# Proteins of the heart in wild-type Dahl salt-sensitive rats [1-244 of 6353]

Hearts were taken from Dahl salt-sensitive rats, an inbred strain that develops hypertension and kidney injury on a high-salt diet. These animals carry two intact copies of Mlycd, which encodes malonyl-CoA decarboxylase. That enzyme converts malonyl-CoA to acetyl-CoA, which relieves malonyl-CoA's inhibition of mitochondrial fatty acid uptake. They serve as the wild-type reference for rats lacking one copy of the gene.

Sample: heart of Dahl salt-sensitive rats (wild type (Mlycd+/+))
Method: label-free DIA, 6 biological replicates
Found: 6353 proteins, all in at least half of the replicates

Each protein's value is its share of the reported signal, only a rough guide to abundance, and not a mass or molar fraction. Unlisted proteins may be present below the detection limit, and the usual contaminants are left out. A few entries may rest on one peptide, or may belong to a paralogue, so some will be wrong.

rank	gene	protein	abundance (%)
1	Actc1	Actin, alpha cardiac muscle 1	5
2	Hbb	Hemoglobin subunit beta-1	3.9
3	Myh6	Myosin-6	3.4
4	Slc25a5	ADP/ATP translocase 2	3.3
5	Myl2	Myosin regulatory light chain 2, ventricular/cardiac muscle isoform	2.5
6	Atp5f1a	ATP synthase F(1) complex subunit alpha, mitochondrial	2.3
7	Myh7	Myosin-7	2.2
8	Myl3	Myosin light chain 3	1.7
9	Alb	Albumin	1.5
10	Atp5f1b	ATP synthase F(1) complex catalytic subunit beta, mitochondrial	1.4
11	Mdh2	Malate dehydrogenase, mitochondrial	1.4
12	Hba1	Hemoglobin subunit alpha-1/2	1.2
13	Gapdh	Glyceraldehyde-3-phosphate dehydrogenase	1.2
14	Ckm	Creatine kinase M-type	1.1
15	H4c2	Histone H4	1.1
16	Ldhb	L-lactate dehydrogenase B chain	1.1
17	Mb	Myoglobin	1
18	Tpm2	Tropomyosin beta chain	0.99
19	Fabp3	Fatty acid-binding protein, heart	0.94
20	Aco2	Aconitate hydratase, mitochondrial	0.92
21	Tpm1	Tropomyosin alpha-1 chain	0.82
22	Cox5a	Cytochrome c oxidase subunit 5A, mitochondrial	0.81
23	Slc25a4	ADP/ATP translocase 1	0.8
24	Cox5b	Cytochrome c oxidase subunit 5B, mitochondrial	0.71
25	Des	Desmin	0.66
26	Cox4i1	Cytochrome c oxidase subunit 4 isoform 1, mitochondrial	0.64
27	Cs	Citrate synthase, mitochondrial	0.61
28	Mdh1	Malate dehydrogenase, cytoplasmic	0.59
29	Mt-co2	Cytochrome c oxidase subunit 2	0.57
30	Idh2	Isocitrate dehydrogenase [NADP], mitochondrial	0.55
31	Pkml1	Pyruvate kinase	0.52
32	Tnni3	Troponin I, cardiac muscle	0.52
33	Mybpc3	Myosin-binding protein C, cardiac-type	0.52
34	Atp5po	ATP synthase peripheral stalk subunit OSCP, mitochondrial	0.52
35	Got2	Aspartate aminotransferase, mitochondrial	0.51
36	Atp5f1d	ATP synthase F(1) complex subunit delta, mitochondrial	0.49
37	Acadl	Long-chain specific acyl-CoA dehydrogenase, mitochondrial	0.48
38	Uqcrc2	Cytochrome b-c1 complex subunit 2, mitochondrial	0.46
39	Atp2a2	Sarcoplasmic/endoplasmic reticulum calcium ATPase 2	0.46
40	Ldha	L-lactate dehydrogenase A chain	0.46
41	Aldoart2	Fructose-bisphosphate aldolase	0.45
42	Actn2	Actinin alpha 2	0.44
43	Hspa8	Heat shock cognate 71 kDa protein	0.42
44	Tnnt2	Troponin T, cardiac muscle	0.42
45	Etfb	Electron transfer flavoprotein subunit beta	0.42
46	Myl6	Myosin light polypeptide 6	0.42
47	Nnt	proton-translocating NAD(P)(+) transhydrogenase	0.41
48	Got1	Aspartate aminotransferase, cytoplasmic	0.4
49	Tf	Serotransferrin	0.39
50	Hadhb	Trifunctional enzyme subunit beta, mitochondrial	0.38
51	H4f3	H1.3 linker histone, cluster member	0.38
52	B2RZD6	NDUFA4, mitochondrial complex associated	0.36
53	Uqcrc1	Cytochrome b-c1 complex subunit 1, mitochondrial	0.35
54	Cryab	Alpha-crystallin B chain	0.34
55	Atp5mf	ATP synthase F(0) complex subunit f, mitochondrial	0.34
56	Dlat	Dihydrolipoyllysine-residue acetyltransferase component of pyruvate dehydrogenase complex, mitochondrial	0.34
57	Atp5pb	ATP synthase peripheral stalk subunit b, mitochondrial	0.33
58	Vdac1	Non-selective voltage-gated ion channel VDAC1	0.32
59	Sod1	Superoxide dismutase [Cu-Zn]	0.32
60	Atp5f1e	ATP synthase F(1) complex subunit epsilon, mitochondrial	0.31
61	Cycs	Cytochrome c, somatic	0.3
62	Ndufs1	NADH-ubiquinone oxidoreductase 75 kDa subunit, mitochondrial	0.3
63	Myoz2	Myozenin 2	0.3
64	Atp5pd	ATP synthase peripheral stalk subunit d, mitochondrial	0.29
65	Vdac2	Non-selective voltage-gated ion channel VDAC2	0.29
66	H3-3b	Histone H3.3	0.29
67	Atp5me	ATP synthase F(0) complex subunit e, mitochondrial	0.27
68	Myh4	Myosin-4	0.27
69	P11517	Hemoglobin subunit beta-2	0.27
70	Ndufv1	NADH dehydrogenase [ubiquinone] flavoprotein 1, mitochondrial	0.27
71	Hadh	Hydroxyacyl-coenzyme A dehydrogenase, mitochondrial	0.26
72	Uqcrb	Cytochrome b-c1 complex subunit 7	0.26
73	Pdhb	Pyruvate dehydrogenase E1 component subunit beta, mitochondrial	0.26
74	Ckmt2	Creatine kinase S-type, mitochondrial	0.26
75	Cox6c2	Cytochrome c oxidase subunit 6C-2	0.25
76	Acot2	Acyl-coenzyme A thioesterase 2, mitochondrial	0.24
77	Vim	Vimentin	0.24
78	Myh3	Myosin-3	0.23
79	Idh3a	Isocitrate dehydrogenase [NAD] subunit alpha, mitochondrial	0.23
80	Atp5f1c	ATP synthase F(1) complex subunit gamma, mitochondrial	0.23
81	Ttn	Titin	0.22
82	Hspd1	60 kDa heat shock protein, mitochondrial	0.22
83	Sucla2	Succinate--CoA ligase	0.22
84	Pkm	Pyruvate kinase PKM	0.21
85	Dld	Dihydrolipoyl dehydrogenase, mitochondrial	0.21
86	Uqcrq	Cytochrome b-c1 complex subunit 8	0.21
87	Eef1a1	Elongation factor 1-alpha 1	0.2
88	Ogdh	2-oxoglutarate dehydrogenase complex component E1	0.2
89	A0A8J8XJV6	Troponin C1, slow skeletal and cardiac type	0.2
90	Sdhb	Succinate dehydrogenase [ubiquinone] iron-sulfur subunit, mitochondrial	0.2
91	Ldb3	LIM domain binding 3	0.19
92	Eno1	Alpha-enolase	0.19
93	Tpm3	Tropomyosin alpha-3 chain	0.19
94	Ckb	Creatine kinase B-type	0.18
95	Acat1	Acetyl-CoA acetyltransferase, mitochondrial	0.18
96	Ndufa13	NADH dehydrogenase [ubiquinone] 1 alpha subcomplex subunit 13	0.18
97	Ivd	Isovaleryl-CoA dehydrogenase, mitochondrial	0.17
98	Slc25a3	Solute carrier family 25 member 3	0.17
99	Pygm	Glycogen phosphorylase, muscle form	0.17
100	Hspa9	Stress-70 protein, mitochondrial	0.17
101	Actb/Actg1	Actin, cytoplasmic 1	0.17
102	Ndufb10	NADH dehydrogenase [ubiquinone] 1 beta subcomplex subunit 10	0.17
103	Tufm	Elongation factor Tu, mitochondrial	0.17
104	P56571	ES1 protein homolog, mitochondrial	0.17
105	Akr1b1	Aldo-keto reductase family 1 member B1	0.17
106	Hadha	Trifunctional enzyme subunit alpha, mitochondrial	0.17
107	Pgk1	Phosphoglycerate kinase 1	0.17
108	Arhgef11	Rho guanine nucleotide exchange factor 11	0.17
109	Pygb	Glycogen phosphorylase, brain form	0.16
110	Acaa2	3-ketoacyl-CoA thiolase, mitochondrial	0.16
111	Ndufv3	NADH dehydrogenase [ubiquinone] flavoprotein 3, mitochondrial	0.16
112	Etfdh	Electron transfer flavoprotein-ubiquinone oxidoreductase, mitochondrial	0.16
113	Cyc1	Cytochrome c-1	0.16
114	Myom2	Myomesin 2	0.16
115	AC095947.1	Chaperonin 10	0.15
116	Hsp90ab1	Heat shock protein HSP 90-beta	0.15
117	Prdx3	Thioredoxin-dependent peroxide reductase, mitochondrial	0.15
118	Pdha1	Pyruvate dehydrogenase E1 component subunit alpha, somatic form, mitochondrial	0.15
119	Phb1	Prohibitin 1	0.15
120	Ech1	Delta(3,5)-Delta(2,4)-dienoyl-CoA isomerase, mitochondrial	0.15
121	H2ac18	Histone H2A type 2-A	0.15
122	Srl	Sarcalumenin	0.14
123	Tubb4b	Tubulin beta-4B chain	0.14
124	Aldh2	Aldehyde dehydrogenase, mitochondrial	0.14
125	A0A8I5ZKJ3	NADH dehydrogenase [ubiquinone] 1 alpha subcomplex subunit 2	0.14
126	A0A8I5ZWM5	Tr-type G domain-containing protein	0.14
127	Phb2	Prohibitin-2	0.13
128	Aldh6a1	Methylmalonate-semialdehyde/malonate-semialdehyde dehydrogenase [acylating], mitochondrial	0.13
129	Uqcrfs1	Cytochrome b-c1 complex subunit Rieske, mitochondrial	0.13
130	Sdha	Succinate dehydrogenase [ubiquinone] flavoprotein subunit, mitochondrial	0.13
131	Serpina1	Alpha-1-antiproteinase	0.13
132	Eef2	Elongation factor 2	0.13
133	Pgam2	Phosphoglycerate mutase 2	0.12
134	Ndufs3	NADH dehydrogenase [ubiquinone] iron-sulfur protein 3, mitochondrial	0.12
135	Hspe1	10 kDa heat shock protein, mitochondrial	0.12
136	Etfa	Electron transfer flavoprotein subunit alpha, mitochondrial	0.12
137	Aldoa	Fructose-bisphosphate aldolase A	0.12
138	Chchd3	Coiled-coil-helix-coiled-coil-helix domain containing 3	0.12
139	Col6a1	Collagen type VI alpha 1 chain	0.11
140	Acads	Short-chain specific acyl-CoA dehydrogenase, mitochondrial	0.11
141	Decr1	2,4-dienoyl-CoA reductase [(3E)-enoyl-CoA-producing], mitochondrial	0.11
142	Actn1	Alpha-actinin-1	0.11
143	Echs1	Enoyl-CoA hydratase, mitochondrial	0.11
144	A1i3	Alpha-1-inhibitor 3	0.11
145	Pdlim5	PDZ and LIM domain protein 5	0.11
146	Eci1	Enoyl-CoA delta isomerase 1, mitochondrial	0.11
147	Myom1	Myomesin 1	0.11
148	Q5PQZ9	NADH dehydrogenase [ubiquinone] 1 subunit C2	0.11
149	Lmna	Prelamin-A/C	0.11
150	Ttr	Transthyretin	0.11
151	A1m	Alpha-1-macroglobulin	0.11
152	Acadm	Medium-chain specific acyl-CoA dehydrogenase, mitochondrial	0.1
153	Acsl1	Long-chain-fatty-acid--CoA ligase 1	0.1
154	Slc25a20	Mitochondrial carnitine/acylcarnitine carrier protein	0.1
155	Ndufa10l1	NADH dehydrogenase [ubiquinone] 1 alpha subcomplex subunit 10, mitochondrial	0.1
156	Asb6	Ankyrin repeat and SOCS box-containing 6	0.099
157	Immt	MICOS complex subunit Mic60	0.099
158	Prdx2	Peroxiredoxin-2	0.098
159	Ndufa6	NADH dehydrogenase [ubiquinone] 1 alpha subcomplex subunit 6	0.098
160	Hspb1	Heat shock protein beta-1	0.097
161	Dbi	Acyl-CoA-binding protein	0.096
162	Ndufa12	NADH dehydrogenase [ubiquinone] 1 alpha subcomplex subunit 12	0.096
163	Ndufb4	NADH dehydrogenase [ubiquinone] 1 beta subcomplex subunit 4	0.095
164	Nme2	Nucleoside diphosphate kinase B	0.095
165	Ndufb4l4	NADH dehydrogenase [ubiquinone] 1 beta subcomplex subunit 4	0.094
166	Idh3g	Isocitrate dehydrogenase [NAD] subunit gamma 1, mitochondrial	0.094
167	Ywhag	14-3-3 protein gamma	0.093
168	Tuba1a	Tubulin alpha-1A chain	0.092
169	Ak1	Adenylate kinase isoenzyme 1	0.092
170	Ndufa9	NADH dehydrogenase [ubiquinone] 1 alpha subcomplex subunit 9, mitochondrial	0.092
171	Eno3	Beta-enolase	0.091
172	Hspb6	Heat shock protein beta-6	0.09
173	Uqcr10	Complex III subunit 9	0.09
174	Fh	Fumarate hydratase, mitochondrial	0.089
175	Crat	Carnitine O-acetyltransferase	0.089
176	Vcl	Vinculin	0.088
177	Ahnak	AHNAK nucleoprotein	0.088
178	Ndufb5	NADH dehydrogenase [ubiquinone] 1 beta subcomplex subunit 5, mitochondrial	0.086
179	Ndrg2	Protein NDRG2	0.086
180	Cd36	Platelet glycoprotein 4	0.086
181	Coq9	Ubiquinone biosynthesis protein COQ9, mitochondrial	0.085
182	Ndufv2	NADH dehydrogenase [ubiquinone] flavoprotein 2, mitochondrial	0.084
183	Crip2	Cysteine-rich protein 2	0.084
184	A0A8I5Y2B8	Peroxiredoxin C-terminal domain-containing protein	0.083
185	Oxct1	Succinyl-CoA:3-ketoacid coenzyme A transferase 1, mitochondrial	0.082
186	Dlst	Dihydrolipoyllysine-residue succinyltransferase component of 2-oxoglutarate dehydrogenase complex, mitochondrial	0.081
187	LOC120094308	NADH dehydrogenase [ubiquinone] 1 beta subcomplex subunit 4	0.081
188	Fam162a	Protein FAM162A	0.08
189	Pebp1	Phosphatidylethanolamine-binding protein 1	0.08
190	Slc25a11	Mitochondrial 2-oxoglutarate/malate carrier protein	0.08
191	D4A5G8	Pyruvate dehydrogenase E1 component subunit alpha	0.077
192	Apoe	Apolipoprotein E	0.076
193	Prdx1	Peroxiredoxin-1	0.074
194	Fhl2	Four and a half LIM domains protein 2	0.073
195	Suclg1	Succinate--CoA ligase [ADP/GDP-forming] subunit alpha, mitochondrial	0.073
196	Prdx6	Peroxiredoxin-6	0.073
197	Tpi1	Triosephosphate isomerase	0.072
198	Cpt1b	Carnitine O-palmitoyltransferase 1, muscle isoform	0.071
199	Ndufs7	NADH dehydrogenase [ubiquinone] iron-sulfur protein 7, mitochondrial	0.07
200	Apoa1	Apolipoprotein A-I	0.07
201	Eef1a2	Elongation factor 1-alpha 2	0.07
202	Ehd2	EH domain-containing protein 2	0.07
203	Suclg2	Succinate--CoA ligase	0.069
204	Hspg2	Heparan sulfate proteoglycan 2	0.069
205	Hspb8	Heat shock protein beta-8	0.068
206	Fabp4	Fatty acid-binding protein, adipocyte	0.068
207	A0A8I5ZLH6	Histone H2B	0.068
208	Fxyd1	Phospholemman	0.067
209	Nebl	Nebulette	0.066
210	Slc39a12	Solute carrier family 39 member 12	0.066
211	Slc25a12	Electrogenic aspartate/glutamate antiporter SLC25A12, mitochondrial	0.064
212	Acsf2	Medium-chain acyl-CoA ligase ACSF2, mitochondrial	0.064
213	Aldh1a2	Retinal dehydrogenase 2	0.063
214	Casq2	Calsequestrin-2	0.063
215	Hpx	Hemopexin	0.062
216	Ndufs4	NADH dehydrogenase [ubiquinone] iron-sulfur protein 4, mitochondrial	0.062
217	Gpx1	Glutathione peroxidase 1	0.062
218	F7F9K9	NADH dehydrogenase [ubiquinone] 1 beta subcomplex subunit 8, mitochondrial	0.062
219	Col6a3	Collagen type VI alpha 3 chain	0.061
220	Ak2	Adenylate kinase 2, mitochondrial	0.061
221	Calm1/Calm2/Calm3	Calmodulin-1	0.061
222	Acsl5	Long-chain-fatty-acid--CoA ligase 5	0.06
223	Ndufs8	NADH dehydrogenase [ubiquinone] iron-sulfur protein 8, mitochondrial	0.06
224	Glud1	Glutamate dehydrogenase 1, mitochondrial	0.06
225	Fkbp1a	Peptidyl-prolyl cis-trans isomerase FKBP1A	0.059
226	A0A8I6A1W0	NADH dehydrogenase [ubiquinone] 1 beta subcomplex subunit 3	0.058
227	Pccb	Propionyl-CoA carboxylase beta chain, mitochondrial	0.058
228	Ezr	Ezrin	0.058
229	Rps25	Small ribosomal subunit protein eS25	0.058
230	Cox7a2l	Cytochrome c oxidase subunit 7A2 like	0.058
231	Plec	Plectin	0.057
232	Fga	Fibrinogen alpha chain	0.057
233	D3ZZ21	NADH dehydrogenase [ubiquinone] 1 beta subcomplex subunit 6	0.055
234	Cpt2	Carnitine O-palmitoyltransferase 2, mitochondrial	0.055
235	Bsg	Basigin	0.055
236	Nipsnap2	Glioblastoma amplified sequence	0.055
237	Vdac3	Non-selective voltage-gated ion channel VDAC3	0.054
238	Prdx5	Peroxiredoxin-5, mitochondrial	0.054
239	Coq8a	Atypical kinase COQ8A, mitochondrial	0.054
240	Q3V5X8	Endonuclease	0.053
241	Dsp	Desmoplakin	0.053
242	LOC120096209	Glyceraldehyde-3-phosphate dehydrogenase-like	0.053
243	Cavin1	Caveolae-associated protein 1	0.052
244	Acss1	Acetyl-coenzyme A synthetase	0.052

Sarcomeric proteins such as cardiac actin, the myosin heavy and light chains, troponins and myosin-binding protein C lead the list. Alongside them are mitochondrial oxidative and fatty acid oxidation enzymes and the heart-type fatty acid-binding protein, as expected for a muscle that runs mainly on fat. Hemoglobin, albumin and transferrin come from blood retained in the tissue.